== Protein abundance in human ACHN renal cell carcinoma cells [1-142 of 3424] ==

ACHN is a human renal cell carcinoma line, often classed as papillary rather than clear cell. Untreated cells were lysed in urea buffer and trypsin-digested, and the whole-cell lysate was measured by label-free mass spectrometry. It was collected as part of a study that profiled tyrosine phosphorylation to rank active kinases in renal cancer lines.

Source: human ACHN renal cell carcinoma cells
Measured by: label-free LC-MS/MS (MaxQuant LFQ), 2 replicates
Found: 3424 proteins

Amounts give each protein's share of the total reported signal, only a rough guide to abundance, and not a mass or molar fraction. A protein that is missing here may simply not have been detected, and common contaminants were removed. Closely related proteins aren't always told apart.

{"rank": 1, "gene": "ACTB/POTEKP", "name": "Actin, cytoplasmic 1", "share (ppm)": 46000}
{"rank": 2, "gene": "GAPDH", "name": "Glyceraldehyde-3-phosphate dehydrogenase", "share (ppm)": 33000}
{"rank": 3, "gene": "VIM/PRPH/KRT78", "name": "Vimentin", "share (ppm)": 31000}
{"rank": 4, "gene": "ENO1", "name": "Alpha-enolase", "share (ppm)": 19000}
{"rank": 5, "gene": "PKM", "name": "Pyruvate kinase PKM", "share (ppm)": 18000}
{"rank": 6, "gene": "MYH9/ACIN1/MYH4/…", "name": "Myosin-9", "share (ppm)": 15000}
{"rank": 7, "gene": "EEF1A1/EEF1A1P5", "name": "Elongation factor 1-alpha 1", "share (ppm)": 15000}
{"rank": 8, "gene": "AHNAK/NRIP1", "name": "Neuroblast differentiation-associated protein AHNAK", "share (ppm)": 14000}
{"rank": 9, "gene": "TUBA1B/TUBA4B", "name": "Tubulin alpha-1B chain", "share (ppm)": 14000}
{"rank": 10, "gene": "HSP90AA1/HSP90AA2P/HSP90AA5P/…", "name": "Heat shock protein HSP 90-alpha", "share (ppm)": 13000}
{"rank": 11, "gene": "HSPA8", "name": "Heat shock cognate 71 kDa protein", "share (ppm)": 13000}
{"rank": 12, "gene": "TUBB4B", "name": "Tubulin beta-4B chain", "share (ppm)": 11000}
{"rank": 13, "gene": "ANXA2/ANXA2P2", "name": "Annexin A2", "share (ppm)": 10000}
{"rank": 14, "gene": "PPIA/PPIAL4F/PPIAL4C/…", "name": "Peptidyl-prolyl cis-trans isomerase A", "share (ppm)": 10000}
{"rank": 15, "gene": "ALDOA/ALDOB", "name": "Fructose-bisphosphate aldolase A", "share (ppm)": 10000}
{"rank": 16, "gene": "PRDX1", "name": "Peroxiredoxin-1", "share (ppm)": 8500}
{"rank": 17, "gene": "HSP90AB1/HSP90AB3P", "name": "Heat shock protein HSP 90-beta", "share (ppm)": 8400}
{"rank": 18, "gene": "LDHA/LDHAL6A/LDHC", "name": "L-lactate dehydrogenase A chain", "share (ppm)": 8100}
{"rank": 19, "gene": "KRT8/KRT6C", "name": "Keratin, type II cytoskeletal 8", "share (ppm)": 8000}
{"rank": 20, "gene": "LDHB", "name": "L-lactate dehydrogenase B chain", "share (ppm)": 7500}
{"rank": 21, "gene": "TPI1", "name": "Triosephosphate isomerase", "share (ppm)": 7500}
{"rank": 22, "gene": "HSPD1", "name": "60 kDa heat shock protein, mitochondrial", "share (ppm)": 6900}
{"rank": 23, "gene": "FLNA", "name": "Filamin-A", "share (ppm)": 6800}
{"rank": 24, "gene": "PFN1", "name": "Profilin-1", "share (ppm)": 6700}
{"rank": 25, "gene": "AKR1B1", "name": "Aldo-keto reductase family 1 member B1", "share (ppm)": 6600}
{"rank": 26, "gene": "ACTN4/ACTN3", "name": "Alpha-actinin-4", "share (ppm)": 6000}
{"rank": 27, "gene": "EEF2", "name": "Elongation factor 2", "share (ppm)": 5400}
{"rank": 28, "gene": "LMNA", "name": "Prelamin-A/C", "share (ppm)": 5200}
{"rank": 29, "gene": "FASN", "name": "Fatty acid synthase", "share (ppm)": 5100}
{"rank": 30, "gene": "H2BC5", "name": "Histone H2B type 1-D", "share (ppm)": 4600}
{"rank": 31, "gene": "CLTC", "name": "Clathrin heavy chain 1", "share (ppm)": 4600}
{"rank": 32, "gene": "ACTA1/ACTC1/ACTG2/…", "name": "Actin, alpha skeletal muscle", "share (ppm)": 4400}
{"rank": 33, "gene": "HNRNPA1/HNRNPA1L2", "name": "Heterogeneous nuclear ribonucleoprotein A1", "share (ppm)": 4300}
{"rank": 34, "gene": "NME2/NME2P1", "name": "Nucleoside diphosphate kinase B", "share (ppm)": 4300}
{"rank": 35, "gene": "KRT18/KRT35", "name": "Keratin, type I cytoskeletal 18", "share (ppm)": 4300}
{"rank": 36, "gene": "HNRNPA2B1", "name": "Heterogeneous nuclear ribonucleoproteins A2/B1", "share (ppm)": 4300}
{"rank": 37, "gene": "PLEC", "name": "Plectin", "share (ppm)": 4000}
{"rank": 38, "gene": "NCL", "name": "Nucleolin", "share (ppm)": 3900}
{"rank": 39, "gene": "CFL1", "name": "Cofilin-1", "share (ppm)": 3900}
{"rank": 40, "gene": "EIF4A1", "name": "Eukaryotic initiation factor 4A-I", "share (ppm)": 3800}
{"rank": 41, "gene": "NPM1", "name": "Nucleophosmin", "share (ppm)": 3700}
{"rank": 42, "gene": "H4C1", "name": "Histone H4", "share (ppm)": 3700}
{"rank": 43, "gene": "FLNB", "name": "Filamin-B", "share (ppm)": 3400}
{"rank": 44, "gene": "HSPA5", "name": "Endoplasmic reticulum chaperone BiP", "share (ppm)": 3300}
{"rank": 45, "gene": "EIF5A/EIF5AL1", "name": "Eukaryotic translation initiation factor 5A-1", "share (ppm)": 3300}
{"rank": 46, "gene": "CALM3/CALM2/CALM1/…", "name": "Calmodulin-3", "share (ppm)": 3200}
{"rank": 47, "gene": "GLS", "name": "Glutaminase kidney isoform, mitochondrial", "share (ppm)": 3200}
{"rank": 48, "gene": "H2AC14/H2AC12/H2AJ/…", "name": "Histone H2A type 1-J", "share (ppm)": 3200}
{"rank": 49, "gene": "TPM3", "name": "Tropomyosin alpha-3 chain", "share (ppm)": 3100}
{"rank": 50, "gene": "RAN", "name": "GTP-binding nuclear protein Ran", "share (ppm)": 3100}
{"rank": 51, "gene": "YWHAE", "name": "14-3-3 protein epsilon", "share (ppm)": 3100}
{"rank": 52, "gene": "HNRNPK", "name": "Heterogeneous nuclear ribonucleoprotein K", "share (ppm)": 3100}
{"rank": 53, "gene": "YWHAZ", "name": "14-3-3 protein zeta/delta", "share (ppm)": 3100}
{"rank": 54, "gene": "PGAM1/PGAM2/PGAM4", "name": "Phosphoglycerate mutase 1", "share (ppm)": 2800}
{"rank": 55, "gene": "EZR", "name": "Ezrin", "share (ppm)": 2800}
{"rank": 56, "gene": "RACK1", "name": "Small ribosomal subunit protein RACK1", "share (ppm)": 2700}
{"rank": 57, "gene": "HSP90B1/HSP90B2P", "name": "Endoplasmin", "share (ppm)": 2700}
{"rank": 58, "gene": "TMSB4X", "name": "Thymosin beta-4", "share (ppm)": 2600}
{"rank": 59, "gene": "RPL4", "name": "Large ribosomal subunit protein uL4", "share (ppm)": 2600}
{"rank": 60, "gene": "FSCN1", "name": "Fascin", "share (ppm)": 2600}
{"rank": 61, "gene": "MYL6", "name": "Myosin light polypeptide 6", "share (ppm)": 2600}
{"rank": 62, "gene": "PGK1/PGK2", "name": "Phosphoglycerate kinase 1", "share (ppm)": 2500}
{"rank": 63, "gene": "ANXA1", "name": "Annexin A1", "share (ppm)": 2500}
{"rank": 64, "gene": "CALR", "name": "Calreticulin", "share (ppm)": 2500}
{"rank": 65, "gene": "HNRNPU", "name": "Heterogeneous nuclear ribonucleoprotein U", "share (ppm)": 2400}
{"rank": 66, "gene": "HSPA9", "name": "Stress-70 protein, mitochondrial", "share (ppm)": 2400}
{"rank": 67, "gene": "ACLY", "name": "ATP-citrate synthase", "share (ppm)": 2400}
{"rank": 68, "gene": "P4HB", "name": "Protein disulfide-isomerase", "share (ppm)": 2400}
{"rank": 69, "gene": "HMGB1/HMGB1P1", "name": "High mobility group protein B1", "share (ppm)": 2300}
{"rank": 70, "gene": "ATP5F1B", "name": "ATP synthase F(1) complex subunit beta, mitochondrial", "share (ppm)": 2300}
{"rank": 71, "gene": "PA2G4", "name": "Proliferation-associated protein 2G4", "share (ppm)": 2300}
{"rank": 72, "gene": "CCT2", "name": "T-complex protein 1 subunit beta", "share (ppm)": 2200}
{"rank": 73, "gene": "TUBB/TUBB8B", "name": "Tubulin beta chain", "share (ppm)": 2100}
{"rank": 74, "gene": "HSPE1", "name": "10 kDa heat shock protein, mitochondrial", "share (ppm)": 2100}
{"rank": 75, "gene": "SPTBN1", "name": "Spectrin beta chain, non-erythrocytic 1", "share (ppm)": 2100}
{"rank": 76, "gene": "RPL6", "name": "Large ribosomal subunit protein eL6", "share (ppm)": 2100}
{"rank": 77, "gene": "EEF1G", "name": "Elongation factor 1-gamma", "share (ppm)": 2000}
{"rank": 78, "gene": "TLN1", "name": "Talin-1", "share (ppm)": 2000}
{"rank": 79, "gene": "TMSB10", "name": "Thymosin beta-10", "share (ppm)": 2000}
{"rank": 80, "gene": "GSTP1", "name": "Glutathione S-transferase P", "share (ppm)": 2000}
{"rank": 81, "gene": "MSN", "name": "Moesin", "share (ppm)": 2000}
{"rank": 82, "gene": "LGALS1", "name": "Galectin-1", "share (ppm)": 1900}
{"rank": 83, "gene": "RPSA", "name": "Small ribosomal subunit protein uS2", "share (ppm)": 1900}
{"rank": 84, "gene": "PDIA3", "name": "Protein disulfide-isomerase A3", "share (ppm)": 1900}
{"rank": 85, "gene": "RPLP2", "name": "Large ribosomal subunit protein P2", "share (ppm)": 1900}
{"rank": 86, "gene": "VCP", "name": "Transitional endoplasmic reticulum ATPase", "share (ppm)": 1900}
{"rank": 87, "gene": "RPL7A", "name": "Large ribosomal subunit protein eL8", "share (ppm)": 1800}
{"rank": 88, "gene": "VCL", "name": "Vinculin", "share (ppm)": 1800}
{"rank": 89, "gene": "VDAC1", "name": "Non-selective voltage-gated ion channel VDAC1", "share (ppm)": 1800}
{"rank": 90, "gene": "ACAD9", "name": "Complex I assembly factor ACAD9, mitochondrial", "share (ppm)": 1800}
{"rank": 91, "gene": "RPS3A", "name": "Small ribosomal subunit protein eS1", "share (ppm)": 1800}
{"rank": 92, "gene": "TKT", "name": "Transketolase", "share (ppm)": 1800}
{"rank": 93, "gene": "HNRNPC", "name": "Heterogeneous nuclear ribonucleoproteins C1/C2", "share (ppm)": 1800}
{"rank": 94, "gene": "HSPB1", "name": "Heat shock protein beta-1", "share (ppm)": 1700}
{"rank": 95, "gene": "MDH2", "name": "Malate dehydrogenase, mitochondrial", "share (ppm)": 1700}
{"rank": 96, "gene": "RPS8", "name": "Small ribosomal subunit protein eS8", "share (ppm)": 1700}
{"rank": 97, "gene": "RPL7", "name": "Large ribosomal subunit protein uL30", "share (ppm)": 1700}
{"rank": 98, "gene": "ANXA5", "name": "Annexin A5", "share (ppm)": 1700}
{"rank": 99, "gene": "SPTAN1", "name": "Spectrin alpha chain, non-erythrocytic 1", "share (ppm)": 1600}
{"rank": 100, "gene": "MYL12A/MYL12B", "name": "Myosin regulatory light chain 12A", "share (ppm)": 1600}
{"rank": 101, "gene": "NAP1L1", "name": "Nucleosome assembly protein 1-like 1", "share (ppm)": 1600}
{"rank": 102, "gene": "ATP5F1A", "name": "ATP synthase F(1) complex subunit alpha, mitochondrial", "share (ppm)": 1600}
{"rank": 103, "gene": "THBS1", "name": "Thrombospondin-1", "share (ppm)": 1600}
{"rank": 104, "gene": "RPS3", "name": "Small ribosomal subunit protein uS3", "share (ppm)": 1600}
{"rank": 105, "gene": "ACTN1/ACTN2", "name": "Alpha-actinin-1", "share (ppm)": 1600}
{"rank": 106, "gene": "RPL3/RPL3L", "name": "Large ribosomal subunit protein uL3", "share (ppm)": 1500}
{"rank": 107, "gene": "RPL5", "name": "Large ribosomal subunit protein uL18", "share (ppm)": 1500}
{"rank": 108, "gene": "PABPC1/PABPC3/PABPC1L", "name": "Polyadenylate-binding protein 1", "share (ppm)": 1500}
{"rank": 109, "gene": "CCT3", "name": "T-complex protein 1 subunit gamma", "share (ppm)": 1500}
{"rank": 110, "gene": "PCBP1/PCBP4", "name": "Poly(rC)-binding protein 1", "share (ppm)": 1500}
{"rank": 111, "gene": "DDX5", "name": "Probable ATP-dependent RNA helicase DDX5", "share (ppm)": 1500}
{"rank": 112, "gene": "CCT8", "name": "T-complex protein 1 subunit theta", "share (ppm)": 1500}
{"rank": 113, "gene": "HNRNPD", "name": "Heterogeneous nuclear ribonucleoprotein D0", "share (ppm)": 1500}
{"rank": 114, "gene": "RPL12", "name": "Large ribosomal subunit protein uL11", "share (ppm)": 1400}
{"rank": 115, "gene": "XRCC5", "name": "X-ray repair cross-complementing protein 5", "share (ppm)": 1400}
{"rank": 116, "gene": "WDR1", "name": "WD repeat-containing protein 1", "share (ppm)": 1400}
{"rank": 117, "gene": "MYOF", "name": "Myoferlin", "share (ppm)": 1400}
{"rank": 118, "gene": "STAT1/STAT4", "name": "Signal transducer and activator of transcription 1-alpha/beta", "share (ppm)": 1400}
{"rank": 119, "gene": "LRPPRC", "name": "Leucine-rich PPR motif-containing protein, mitochondrial", "share (ppm)": 1400}
{"rank": 120, "gene": "HNRNPA3", "name": "Heterogeneous nuclear ribonucleoprotein A3", "share (ppm)": 1400}
{"rank": 121, "gene": "PRDX3", "name": "Thioredoxin-dependent peroxide reductase, mitochondrial", "share (ppm)": 1400}
{"rank": 122, "gene": "DYNC1H1", "name": "Cytoplasmic dynein 1 heavy chain 1", "share (ppm)": 1400}
{"rank": 123, "gene": "HNRNPH1", "name": "Heterogeneous nuclear ribonucleoprotein H", "share (ppm)": 1400}
{"rank": 124, "gene": "TUBB8", "name": "Tubulin beta-8 chain", "share (ppm)": 1400}
{"rank": 125, "gene": "PDIA4", "name": "Protein disulfide-isomerase A4", "share (ppm)": 1400}
{"rank": 126, "gene": "XRCC6", "name": "X-ray repair cross-complementing protein 6", "share (ppm)": 1400}
{"rank": 127, "gene": "RPS12", "name": "Small ribosomal subunit protein eS12", "share (ppm)": 1400}
{"rank": 128, "gene": "H1-2/H1-6/H1-1", "name": "Histone H1.2", "share (ppm)": 1400}
{"rank": 129, "gene": "RPS2", "name": "Small ribosomal subunit protein uS5", "share (ppm)": 1400}
{"rank": 130, "gene": "RPLP0/RPLP0P6", "name": "Large ribosomal subunit protein uL10", "share (ppm)": 1300}
{"rank": 131, "gene": "HSPA4", "name": "Heat shock 70 kDa protein 4", "share (ppm)": 1300}
{"rank": 132, "gene": "HNRNPM", "name": "Heterogeneous nuclear ribonucleoprotein M", "share (ppm)": 1300}
{"rank": 133, "gene": "SFPQ", "name": "Splicing factor, proline- and glutamine-rich", "share (ppm)": 1300}
{"rank": 134, "gene": "RPL10A", "name": "Large ribosomal subunit protein uL1", "share (ppm)": 1300}
{"rank": 135, "gene": "TPM1", "name": "Tropomyosin alpha-1 chain", "share (ppm)": 1300}
{"rank": 136, "gene": "SHMT2", "name": "Serine hydroxymethyltransferase, mitochondrial", "share (ppm)": 1300}
{"rank": 137, "gene": "DHX9", "name": "ATP-dependent RNA helicase A", "share (ppm)": 1300}
{"rank": 138, "gene": "EEF1D", "name": "Elongation factor 1-delta", "share (ppm)": 1300}
{"rank": 139, "gene": "CLIC1", "name": "Chloride intracellular channel protein 1", "share (ppm)": 1200}
{"rank": 140, "gene": "CCT5", "name": "T-complex protein 1 subunit epsilon", "share (ppm)": 1200}
{"rank": 141, "gene": "KPNB1", "name": "Importin subunit beta-1", "share (ppm)": 1200}
{"rank": 142, "gene": "EPRS1", "name": "Bifunctional glutamate/proline--tRNA ligase", "share (ppm)": 1200}

Actin, GAPDH, vimentin and glycolytic enzymes lead the list. The epithelial keratins 8 and 18 are relatively prominent, and the kidney-type mitochondrial glutaminase GLS is also among the abundant proteins.